## Pla2r1 (Secretory phospholipase A2 receptor), Mus musculus

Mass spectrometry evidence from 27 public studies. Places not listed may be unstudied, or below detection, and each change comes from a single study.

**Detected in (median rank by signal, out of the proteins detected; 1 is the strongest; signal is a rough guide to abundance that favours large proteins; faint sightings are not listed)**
calvarial osteoblasts	rank 200 of 4800 (1 study)
kidney glomerulus	rank 1300 of 8800 (1 study)
glomeruli	rank 1700 of 9700 (1 study)
glomerulus	rank 2000 of 4000 (1 study)
liver sinusoidal endothelial cells	rank 2600 of 6500 (1 study)
liver endothelial cells	rank 2100 of 4100 (1 study)
pericytes	rank 2500 of 5000 (1 study)
mesangial cells	rank 2300 of 3500 (1 study)
retina	rank 3500 of 7500 (2 studies, 2300 to 4600)
cortical GFP-negative cells	rank 2800 of 4700 (1 study)
γδT17 cells	rank 4000 of 6100 (1 study)
lung	rank 4600 of 8200 (6 studies, 290 to 6100)
liver	rank 4600 of 7000 (3 studies, 1300 to 5800)
visceral adipose tissue	rank 5300 of 8700 (1 study)
subcutaneous adipose tissue	rank 5700 of 8700 (1 study)

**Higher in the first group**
old (24 months) vs young (3 months), in whole lung of C57BL/6 mice: quantified only in old (n=4)
32 °C vs 37 °C, both in 350 mOsm/l medium, in quiescent primary lung fibroblasts from mice, grown to confluence in culture: 1.4× (n=2)

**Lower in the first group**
4 weeks vs 1 week of age, in brain of C57BL/6J mice: 1.6× (n=9)
4 weeks vs 1 week of age, in liver of C57BL/6J mice: 2.8× (n=10)
hepatocyte Tsc1 knockout with RagA GTP vs wild type, in livers of adult female mice after 24 h fasting: 1.3× (n=4)
day 21 vs day 7 of osteogenic differentiation, in matrix vesicles isolated from extracellular matrix of MC3T3-E1 mouse osteoblast cultures: 1.4× (n=3)
24 h 2D culture of primary hepatocytes vs whole liver, in primary hepatocytes isolated from liver of adult male C57BL/6NTac mice and 2D-cultured vs liver of adult male C57BL/6NTac mice: quantified only in Liver (n=8)
Oat knockout vs heterozygous, in retina of Oat mutant mouse line: 2.9× (n=4)